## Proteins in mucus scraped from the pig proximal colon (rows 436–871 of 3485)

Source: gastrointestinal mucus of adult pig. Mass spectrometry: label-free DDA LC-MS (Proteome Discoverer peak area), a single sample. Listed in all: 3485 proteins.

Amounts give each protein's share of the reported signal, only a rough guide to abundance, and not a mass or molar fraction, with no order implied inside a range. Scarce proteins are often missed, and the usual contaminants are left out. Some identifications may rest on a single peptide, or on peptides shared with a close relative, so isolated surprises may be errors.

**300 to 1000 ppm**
Symbol	Name
A0A075B7H9	Ig-like domain-containing protein
A0A286ZYQ7	Ig-like domain-containing protein
ACADS	Short-chain-specific acyl-CoA dehydrogenase, mitochondrial
ACO1	Aconitase 1
ARF5	ADP-ribosylation factor 5
ARPC2	Arp2/3 complex 34 kDa subunit
BRI3BP	BRI3 binding protein
CELA2A	Chymotrypsin-like elastase family member 2A
CISD1	Uncharacterized protein
COX6B	Cytochrome c oxidase subunit 6B1
CPNE3	Copine 3
CYCS	Cytochrome c
DLST	Dihydrolipoyllysine-residue succinyltransferase component of 2-oxoglutarate dehydrogenase complex, mitochondrial
EEF1B	Elongation factor 1-beta
FLNA	Filamin A
GANAB	Neutral alpha-glucosidase AB
GHITM	Growth hormone-inducible transmembrane protein
GOLM1	Golgi membrane protein 1
HADH	Hydroxyacyl-coenzyme A dehydrogenase, mitochondrial
HNRNPA0	Heterogeneous nuclear ribonucleoprotein A0
HPX	Hemopexin
HSD17B12	Hydroxysteroid 17-beta dehydrogenase 12
HSPA4	Heat shock protein family A (Hsp70) member 4
IQGAP2	IQ motif containing GTPase activating protein 2
KPNB1	Importin subunit beta-1
LETM1	Leucine zipper and EF-hand containing transmembrane protein 1
LOC100622246	Carbonyl reductase (NADPH)
LOC100738425	Multidrug resistance-associated protein 4
LOC110258364	Cysteine-rich protein 1
MTHFD1	Methylenetetrahydrofolate dehydrogenase, cyclohydrolase and formyltetrahydrofolate synthetase 1
MYO18A	Unconventional myosin-XVIIIa
MYO1A	Myosin IA
NAP1L1	Nucleosome assembly protein 1 like 1
NDUFA10	NADH dehydrogenase [ubiquinone] 1 alpha subcomplex subunit 10, mitochondrial
NDUFA5	NADH:ubiquinone oxidoreductase subunit A5
NDUFB9	NADH:ubiquinone oxidoreductase subunit B9
NDUFC2	NADH dehydrogenase ubiquinone 1 subunit C2
NME2	Nucleoside diphosphate kinase B
PRXL2A	Peroxiredoxin like 2A
PTBP3	Polypyrimidine tract binding protein 3
RARS	Uncharacterized protein
RBM47	RNA binding motif protein 47
RNF123	Ring finger protein 123
RPL12	Uncharacterized protein
RPL18A	60S ribosomal protein L18a
RPL21	Large ribosomal subunit protein eL21
RPL26	Ribosomal protein L26
RPL26L1	60S ribosomal protein L26-like 1 isoform X1
RPS25	40S ribosomal protein S25
RPS5	40S ribosomal protein S5
RPS8	40S ribosomal protein S8
S100A10	Protein S100-A10
SEC61A1	SEC61 translocon alpha 1 subunit
SERPINA1	Alpha-1-antitrypsin
SERPINB6	Serpin B6
SERPINB9	Uncharacterized protein
SGTA	Small glutamine rich tetratricopeptide repeat containing alpha
SNRPD2	Small nuclear ribonucleoprotein Sm D2
SRSF6	Uncharacterized protein
ST13	ST13 Hsp70 interacting protein
TALDO1	Transaldolase
TARDBP	TAR DNA binding protein
TMED10	Transmembrane emp24 domain-containing protein 10
VCL	Vinculin

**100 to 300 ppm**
Gene name	Protein name
A0A075B7I5	Ig-like domain-containing protein
A0A075B7J0	Ig-like domain-containing protein
A0A287A3T6	Ig-like domain-containing protein
A0A287AP95	Ig-like domain-containing protein
A0A287ARG2	UBIQUITIN_CONJUGAT_2 domain-containing protein
A0A5G2QCF0	Trans-Golgi network integral membrane protein 2
A0A5G2RE84	Uncharacterized protein
A1BG	Alpha-1B-glycoprotein
A2M	Alpha-2-macroglobulin
AARS	Alanyl-tRNA synthetase
ABCC3	ATP binding cassette subfamily C member 3
ACLY	ATP-citrate synthase
ACSS2	Acetyl-coenzyme A synthetase, cytoplasmic isoform 1
ACTR1A	Actin related protein 1A
AGPS	Alkylglycerone phosphate synthase
AHCYL1	Adenosylhomocysteinase like 1
AHCYL2	Adenosylhomocysteinase like 2
AIFM1	Apoptosis inducing factor mitochondria associated 1
ALDH18A1	Delta-1-pyrroline-5-carboxylate synthase
ALDH2	Aldehyde dehydrogenase, mitochondrial
ALDH9A1	4-trimethylaminobutyraldehyde dehydrogenase
ALDOB	Fructose-bisphosphate aldolase
ANKRD22	Ankyrin repeat domain 22
ANP32A	Acidic leucine-rich nuclear phosphoprotein 32 family member A
ANP32B	Uncharacterized protein
ANPEP	Aminopeptidase
ANXA7	Annexin
AP1B1	AP complex subunit beta
AP2B1	AP-2 complex subunit beta isoform b
APEX1	DNA-(apurinic or apyrimidinic site) lyase
APOH	Apolipoprotein H
ARCN1	Archain 1
ARF6	ADP-ribosylation factor 6
ARHGAP1	Rho GTPase activating protein 1
ARMC10	Uncharacterized protein
ASAH1	N-acylsphingosine amidohydrolase 1
ATL3	Atlastin GTPase 3
ATP2A1	Calcium-transporting ATPase
ATP2A3	Sarcoplasmic/endoplasmic reticulum calcium ATPase 3
ATP2B1	Calcium-transporting ATPase
ATP2B4	Calcium-transporting ATPase
ATP5IF1	ATPase inhibitor, mitochondrial
ATP5PF	ATP synthase peripheral stalk subunit F6, mitochondrial
ATP6V1B2	Vacuolar proton pump subunit B
AZU1	Azurocidin
BLVRB	Biliverdin reductase B
BPIFB1	BPI fold containing family B member 1
C1QA	Complement C1q subcomponent subunit A
C1QBP	Complement C1q binding protein
C3	Complement C3
CA2	Carbonic anhydrase 2
CA4	Uncharacterized protein
CALM3	Uncharacterized protein
CAMK2D	Calcium/calmodulin-dependent protein kinase type II subunit delta
CAND1	Cullin associated and neddylation dissociated 1
CAP1	Adenylyl cyclase-associated protein
CAPN1	Calpain-1 catalytic subunit
CAPN5	Calpain 5
CAPZA1	Uncharacterized protein
CAPZB	F-actin-capping protein subunit beta
CAV1	Caveolin
CCAR2	DBC1 domain-containing protein
CCDC150	Coiled-coil domain containing 150
CCT2	Chaperonin containing TCP1 subunit 2
CCT3	T-complex protein 1 subunit gamma
CCT4	T-complex protein 1 subunit delta
CCT6A	Uncharacterized protein
CCT8	Chaperonin containing TCP1 subunit 8
CD163	Scavenger receptor cysteine-rich type 1 protein M130
CD47	Leukocyte surface antigen CD47
cd74	CD74 antigen
CD82	CD82 molecule
CDH1	Uncharacterized protein
CEACAM1	Carcinoembryonic antigen-related cell adhesion molecule 5 isoform X2
CES1	Uncharacterized protein
CFD	Complement factor D
CFL2	Cofilin-2
CHCHD3	Coiled-coil-helix-coiled-coil-helix domain containing 3
CHCHD6	MICOS complex subunit
CHP1	Calcineurin like EF-hand protein 1
CKB	Creatine kinase B-type
CKMT2	Creatine kinase, mitochondrial 2
CLDN7	Claudin 7
CLIC2	Chloride intracellular channel 2
CLIC5	Chloride intracellular channel protein
CLPTM1	CLPTM1 regulator of GABA type A receptor forward trafficking
CLTA	Clathrin light chain
CLTB	Clathrin light chain
COPB1	Coatomer subunit beta
COPG1	Coatomer protein complex subunit gamma 1
COX7B	Cytochrome c oxidase subunit 7B
CP	Ceruloplasmin
CPNE8	Copine-8
CSNK2A1	Uncharacterized protein
CTNNA1	Catenin alpha 1
CTNNB1	Catenin beta 1
CTNND1	Catenin delta 1
CTRB2	Uncharacterized protein
CTRL	Chymotrypsin like
CYC1	Cytochrome c1
DAD1	Dolichyl-diphosphooligosaccharide--protein glycosyltransferase subunit DAD1
DARS	Aspartyl-tRNA synthetase
DBI	Acyl-CoA-binding protein
DDOST	Dolichyl-diphosphooligosaccharide--protein glycosyltransferase 48 kDa subunit
DDX6	DEAD (Asp-Glu-Ala-Asp) box helicase 6
DHRS11	Uncharacterized protein
DLD	Dihydrolipoyl dehydrogenase, mitochondrial
DMD	Dystrophin
DNAJA2	DnaJ heat shock protein family (Hsp40) member A2
DNM2	Dynamin 2
DPYSL2	Dihydropyrimidinase like 2
DSG2	Desmoglein 2
DUOXA2	Uncharacterized protein
ECE2	26S proteasome non-ATPase regulatory subunit 2
EEF1D	Eukaryotic translation elongation factor 1 delta
EEF1E1	Uncharacterized protein
EEF1G	Elongation factor 1-gamma
EFHD2	Uncharacterized protein
EHD1	EH domain containing 1
EIF2AK2	Eukaryotic translation initiation factor 2 alpha kinase 2
EIF2S1	Eukaryotic translation initiation factor 2 subunit 1
EIF2S3	Eukaryotic translation initiation factor 2 subunit 3
EIF3A	Eukaryotic translation initiation factor 3 subunit A
EIF3B	Eukaryotic translation initiation factor 3 subunit B
EIF4A2	Eukaryotic translation initiation factor 4A2
EIF4G1	Eukaryotic translation initiation factor 4 gamma 1
ELAVL1	ELAV-like protein
ELOVL1	ELOVL fatty acid elongase 1
EMC2	ER membrane protein complex subunit 2
ERAP1	Aminopeptidase
ERLIN2	ER lipid raft associated 2
ERP29	Endoplasmic reticulum resident protein 29
ESYT1	Extended synaptotagmin 1
ETFB	Electron transfer flavoprotein subunit beta
ETFDH	Electron transfer flavoprotein-ubiquinone oxidoreductase, mitochondrial
EWSR1	EWS RNA binding protein 1
FAU	Small ribosomal subunit protein eS30
FCN2	Ficolin-2
FDPS	Farnesyl diphosphate synthase
FH	Fumarate hydratase, mitochondrial
FKBP1A	Uncharacterized protein
FUS	FUS RNA binding protein
G3BP1	G3BP stress granule assembly factor 1
G6PD	Glucose-6-phosphate dehydrogenase
GALNT7	Polypeptide N-acetylgalactosaminyltransferase
GALNT8	Polypeptide N-acetylgalactosaminyltransferase
GC	GC vitamin D binding protein
GLG1	Golgi glycoprotein 1
GLO1	Lactoylglutathione lyase
GLRX3	Glutaredoxin 3
GLUD1	Glutamate dehydrogenase 1, mitochondrial
GNA11	Guanine nucleotide-binding protein subunit alpha-11
GOLPH3L	Golgi phosphoprotein 3 like
HACD3	Very-long-chain (3R)-3-hydroxyacyl-CoA dehydratase
HM13	Histocompatibility minor 13
HMGB1	High mobility group protein B1
HMGB2	High mobility group protein B2
HNRNPAB	Heterogeneous nuclear ribonucleoprotein A/B isoform b
HNRNPC	Heterogeneous nuclear ribonucleoproteins C1/C2 isoform X1
HNRNPH3	Heterogeneous nuclear ribonucleoprotein H3
HNRNPR	Heterogeneous nuclear ribonucleoprotein R
HNRNPUL2	Uncharacterized protein
HP1BP3	Heterochromatin protein 1 binding protein 3
HSD17B11	Hydroxysteroid 17-beta dehydrogenase 11
HSD17B4	Hydroxysteroid 17-beta dehydrogenase 4
HYOU1	Hypoxia up-regulated 1
IDI1	Isopentenyl-diphosphate delta isomerase 1
IFITM1	Interferon-induced transmembrane protein 1
ILVBL	Acetolactate synthase-like protein isoform X2
ITGA6	Integrin subunit alpha 6
JAK2	Tyrosine-protein kinase
K7GPQ8	Uncharacterized protein
KARS	Lysine--tRNA ligase
KHDRBS1	KH RNA binding domain containing, signal transduction associated 1
KHSRP	KH-type splicing regulatory protein
KIF5B	Kinesin-like protein
LAMP1	Uncharacterized protein
LMNB2	Lamin B2
LOC100513844	Glyco_tran_10_N domain-containing protein
LOC100523213	Ig-like domain-containing protein
LOC100524873	Cytochrome b-c1 complex subunit 6
LOC100626015	Uncharacterized protein
LOC100739561	Glycerophosphodiester phosphodiesterase domain containing 1
LOC102158679	Uncharacterized protein
LOC110260088	Eukaryotic translation initiation factor 3 subunit C
LTA4H	Leukotriene A(4) hydrolase
LTF	Lactotransferrin
LUC7L	LUC7 like
MAN1A1	Mannosyl-oligosaccharide 1,2-alpha-mannosidase IA
MANF	Uncharacterized protein
MAOB	Amine oxidase
MAPK1	Mitogen-activated protein kinase
MAPK3	Mitogen-activated protein kinase 3
MARCKS	Myristoylated alanine rich protein kinase C substrate
MARS	Methionyl-tRNA synthetase
MATR3	Uncharacterized protein
MGST1	Microsomal glutathione S-transferase 1
MISP	Mitotic spindle positioning
MLEC	Uncharacterized protein
MT-ND4	NADH-ubiquinone oxidoreductase chain 4
MTAP	S-methyl-5'-thioadenosine phosphorylase
MTARC2	Mitochondrial amidoxime reducing component 2
MTPN	Myotrophin
MYBBP1A	MYB binding protein 1a
MYO7B	Myosin VIIB
NACA	Uncharacterized protein
NAPA	NSF attachment protein alpha
NCSTN	Nicastrin
ND1	NADH-ubiquinone oxidoreductase chain 1
NDUFA2	NADH dehydrogenase [ubiquinone] 1 alpha subcomplex subunit 2
NDUFA8	CHCH domain-containing protein
NDUFB11	NADH:ubiquinone oxidoreductase subunit B11
NDUFB4	NADH:ubiquinone oxidoreductase subunit B4
NDUFB6	NADH dehydrogenase [ubiquinone] 1 beta subcomplex subunit 6
NDUFS2	NADH:ubiquinone oxidoreductase core subunit S2
NDUFS4	NADH:ubiquinone oxidoreductase subunit S4
NDUFS5	Uncharacterized protein
NDUFS6	NADH dehydrogenase [ubiquinone] iron-sulfur protein 6, mitochondrial
NME1	Nucleoside diphosphate kinase
NPEPPS	Aminopeptidase puromycin sensitive
NPG2	Protegrin-2
NSF	N-ethylmaleimide sensitive factor, vesicle fusing ATPase
NUDC	CS domain-containing protein
NUMA1	Nuclear mitotic apparatus protein 1
NUP210	Nucleoporin 210
OAS2	2'-5'-oligoadenylate synthetase 2
PABPC1	Polyadenylate-binding protein
PADI2	Peptidyl arginine deiminase 2
PDCD6IP	BRO1 domain-containing protein
PDHA1	Pyruvate dehydrogenase E1 component subunit alpha, somatic form, mitochondrial
PDHB	Uncharacterized protein
PDXDC1	Pyridoxal dependent decarboxylase domain containing 1
PFKL	6-phosphofructokinase
PGD	6-phosphogluconate dehydrogenase, decarboxylating
PKP3	Plakophilin 3
PLP2	MARVEL domain-containing protein
PLS1	Plastin 1
PMM2	Uncharacterized protein
POF1B	POF1B actin binding protein
POR	NADPH--cytochrome P450 reductase
PPA1	Pyrophosphatase (inorganic) 1
PPP1CA	Serine/threonine-protein phosphatase
PPP1CB	Serine/threonine-protein phosphatase PP1-beta catalytic subunit
PPP1CC	Serine/threonine-protein phosphatase
PPP2R1A	Serine/threonine-protein phosphatase 2A 65 kDa regulatory subunit A alpha isoform
PRDX4	Peroxiredoxin-4
PRDX5	Uncharacterized protein
PRKACA	cAMP-dependent protein kinase catalytic subunit alpha
PRKACB	cAMP-dependent protein kinase catalytic subunit beta
PRKCSH	Glucosidase 2 subunit beta isoform 2
PRPF40A	Pre-mRNA processing factor 40 homolog A
PRSS8	Serine protease 8
PSMA2	Proteasome subunit alpha type
PSMA5	Proteasome subunit alpha type
PSMB3	Uncharacterized protein
PSMC3	Proteasome 26S subunit, ATPase 3
PSMC5	26S proteasome regulatory subunit 8
PSMD13	Proteasome 26S subunit, non-ATPase 13
PTPN6	Protein tyrosine phosphatase non-receptor type 6
PTPRC	Protein tyrosine phosphatase receptor type C
PYGB	Glycogen phosphorylase B
PYGM	Glycogen phosphorylase, muscle associated
RAB14	Ras-related protein Rab-14
RAB25	RAB25, member RAS oncogene family
RAB2A	RAB2A, member RAS oncogene family
RAB33B	RAB33B, member RAS oncogene family
RAB35	Uncharacterized protein
RAB3B	RAB3B, member RAS oncogene family
RAB3D	RAB3D, member RAS oncogene family
RAB5C	Uncharacterized protein
RAB6A	RAB6A, member RAS oncogene family
RAB8A	Uncharacterized protein
RAB8B	RAB8B, member RAS oncogene family
RALA	RAS like proto-oncogene A
RBM39	RNA binding motif protein 39
RCC2	Regulator of chromosome condensation 2
REEP5	Receptor expression-enhancing protein
REG4	Uncharacterized protein
RER1	Protein RER1
RHOG	Rho-related GTP-binding protein RhoG
RPL13A	60S ribosomal protein L13a
RPL14	Large ribosomal subunit protein eL14
RPL15	Ribosomal protein L15
RPL19	Ribosomal protein L19
RPL22	60S ribosomal protein L22
RPL24	Ribosomal protein L24
RPL29	Large ribosomal subunit protein eL29
RPL35A	Uncharacterized protein
RPL36A	Large ribosomal subunit protein eL42
RPL37A	Uncharacterized protein
RPS15A	Ribosomal protein S15a
RRAS2	Uncharacterized protein
RRBP1	Ribosome binding protein 1
RTCB	tRNA-splicing ligase RtcB homolog
RUVBL2	RuvB like AAA ATPase 2
S100A13	Protein S100-A13
S100A14	Protein S100-A14 isoform X1
S100A9	Uncharacterized protein
S100G	Protein S100-G
SAR1A	Small COPII coat GTPase SAR1A
SCARB2	Scavenger receptor class B member 2
SDHD	Succinate dehydrogenase [ubiquinone] cytochrome b small subunit, mitochondrial
SEC11A	SEC11 homolog A, signal peptidase complex subunit
SEPTIN11	Septin 11
SEPTIN2	Septin 2
SEPTIN7	Septin 7
SERPINC1	Uncharacterized protein
SF3B3	Splicing factor 3B subunit 3
SGPL1	Sphingosine-1-phosphate lyase 1
SH3BGRL2	SH3 domain binding glutamate rich protein like 2
SH3BGRL3	SH3 domain binding glutamate rich protein like 3
SI	Sucrase-isomaltase, intestinal
SLC16A1	Monocarboxylate transporter 1
SLC25A1	Solute carrier family 25 member 1
SLC25A12	Solute carrier family 25 member 12
SLC25A13	Solute carrier family 25 member 13
SLC3A2	Solute carrier family 3 member 2
SLC44A1	Solute carrier family 44 member 1
SNRNP70	Small nuclear ribonucleoprotein U1 subunit 70
SNRPA	U1 small nuclear ribonucleoprotein A
SNRPD1	Small nuclear ribonucleoprotein Sm D1
SNRPE	Small nuclear ribonucleoprotein E
SOD2	Superoxide dismutase
SPCS3	Signal peptidase complex subunit 3
SPTBN1	Spectrin beta chain
SRSF4	Serine and arginine rich splicing factor 4
SRSF5	Serine and arginine rich splicing factor 5
SSR1	Uncharacterized protein
STAT3	Signal transducer and activator of transcription
STIP1	Stress induced phosphoprotein 1
STOM	Stomatin
STOML2	Stomatin like 2
STT3A	STT3 oligosaccharyltransferase complex catalytic subunit A
STT3B	STT3 oligosaccharyltransferase complex catalytic subunit B
SUCLG1	Succinate--CoA ligase
SUCLG2	Succinate--CoA ligase
SULT1B1	Sulfotransferase
SUPT16H	FACT complex subunit SPT16
SYNCRIP	Synaptotagmin binding cytoplasmic RNA interacting protein
SYPL1	Synaptophysin like 1
TARS	Threonyl-tRNA synthetase
TBRG4	FAST kinase domain-containing protein 4
TCP1	Uncharacterized protein
TES	Testin
TGM2	Transglutaminase 2
TLN1	Talin 1
TM9SF3	Transmembrane 9 superfamily member
TMEM33	Transmembrane protein 33
TMEM43	Transmembrane protein 43
TMOD3	Uncharacterized protein
TNPO1	Transportin 1
TOMM40	Translocase of outer mitochondrial membrane 40
TOP1	DNA topoisomerase I
TST	Sulfurtransferase
TTR	Transthyretin
TXN	Thioredoxin
TXNDC17	Thioredoxin domain containing 17
TXNDC5	Thioredoxin domain containing 5
TXNRD1	Thioredoxin reductase 1, cytoplasmic
U2AF1	Splicing factor U2AF 35 kDa subunit
U2AF2	U2 snRNP auxiliary factor large subunit
UBE2I	Uncharacterized protein
UBE2L3	Ubiquitin-conjugating enzyme E2L 3
UQCRQ	Ubiquinol-cytochrome c reductase complex III subunit VII
USP5	Ubiquitin specific peptidase 5
VARS	GST C-terminal domain-containing protein
VPS35	Vacuolar protein sorting-associated protein 35
VPS4B	Vacuolar protein sorting 4 homolog B
WDR1	WD repeat domain 1
XPNPEP2	Xaa-Pro aminopeptidase 2
XPO5	Exportin 5
ZMYM6	Zinc finger MYM-type containing 6